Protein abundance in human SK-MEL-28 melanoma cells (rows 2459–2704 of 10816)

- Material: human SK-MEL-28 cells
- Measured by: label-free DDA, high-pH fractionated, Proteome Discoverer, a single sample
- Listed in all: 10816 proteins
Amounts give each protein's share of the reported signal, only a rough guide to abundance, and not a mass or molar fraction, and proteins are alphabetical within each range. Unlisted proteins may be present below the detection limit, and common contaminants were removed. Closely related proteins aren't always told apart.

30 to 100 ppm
- AAAS
- AATF
- ABI1
- ABRAXAS2
- ACP5
- ADISSP
- AKAP11
- ALDH16A1
- ANKRD16
- ARF6
- ARL1
- ARL3
- ARPC1A
- ASPSCR1
- ATP5PF
- ATXN10
- BCAP29
- BCAT2
- BPTF
- BRAT1
- BRD4
- BROX
- BTAF1
- CASK
- CASP3
- CCDC43
- CDC42BPA
- CEP290
- CHD1L
- CHTF18
- CIP2A
- CLIP2
- COASY
- COG3
- COL6A3
- COPS8
- COX20
- COX6A1
- COX6B1
- COX7A2
- CPS1
- CPSF7
- CTPS2
- DBT
- DCAF13
- DERA
- DHX16
- DHX8
- DLG1
- DPM1
- DPY30
- DPYSL5
- DUSP3
- DYNLL2
- DYNLRB1
- EHBP1
- EHHADH
- EIF2AK4
- EIF2B5
- ELP3
- EMC2
- EMC7
- EP300
- EPDR1
- EPN1
- FAHD1
- FAM83H
- FAR1
- FERMT2
- FKBP14
- GALNT1
- GCAT
- GCLC
- GIT1
- GLRX
- GMDS
- GMPR2
- GPHN
- GSTM3
- GTF3C4
- HERC1
- HLA-DRA
- HMBS
- HMGCS1
- HS2ST1
- HSPA13
- HSPG2
- HYPK
- IPO9
- IQGAP2
- ISOC1
- IST1
- ITGA2
- KDSR
- KIF11
- KIFC1
- KIRREL1
- KYAT3
- L1CAM
- LAMB1
- LANCL1
- LMAN2L
- LRSAM1
- LSS
- LYPLA1
- MAPK13
- MAPRE2
- MED1
- METTL1
- METTL13
- METTL3
- MISP
- MOSPD2
- MRPL13
- MRPL22
- MRPL34
- MRPL39
- MRPL45
- MRPL57
- MRPL9
- MRPS27
- MRPS28
- MSTO1
- MYCBP2
- MYO5B
- NAPRT
- NCK1
- NCOA5
- NDUFA7
- NDUFB9
- NDUFS7
- NEDD1
- NEMF
- NFIC
- NIBAN1
- NIPBL
- NLE1
- NOB1
- NOL7
- NOL9
- NOP53
- NUDCD1
- OGFOD1
- OSBPL9
- PCF11
- PDLIM1
- PEF1
- PFKFB2
- PHF6
- PICALM
- PIGK
- PIK3R1
- PLCB3
- PLCH1
- PLD3
- PLEKHA5
- PLEKHO2
- PLPBP
- PNO1
- POLR1E
- PPHLN1
- PPP1R10
- PPP6R2
- PROS1
- PSMD10
- PSME4
- PTRHD1
- PYCR3
- RAB6A
- RABGAP1
- RABGGTB
- RBM15
- RBM33
- RCL1
- RHEB
- RHOT2
- RIOX2
- RIPK1
- RLBP1
- RMDN1
- RPL39
- RPRD2
- RPS29
- RPS6KA1
- RRP8
- SAR1B
- SCYL2
- SDF2
- SETX
- SLC44A1
- SLMAP
- SMG8
- SMG9
- SNAP23
- SNAP29
- SNX27
- SPECC1
- SRA1
- SSR4
- STRN3
- STX3
- STXBP5
- SUN1
- SUPV3L1
- TARS2
- TBC1D10A
- TBC1D13
- TBC1D9B
- TEX264
- TFB1M
- THOC2
- TM9SF3
- TMED1
- TMEM87A
- TP53I3
- TRIP4
- TRMT112
- TRMT6
- TYMS
- UBAP2
- UBLCP1
- UBXN6
- UHRF1
- UPF2
- URB1
- USP15
- USP19
- VAC14
- VCPIP1
- VPS36
- WAPL
- WASHC4
- WASHC5
- WDR4
- WDR5
- WDR74
- WDR75
- WDR82
- WDR91
- YARS2
- YIF1B
- ZC3H13
- ZC3H7A
- ZMYND8
- ZNFX1
- ZPR1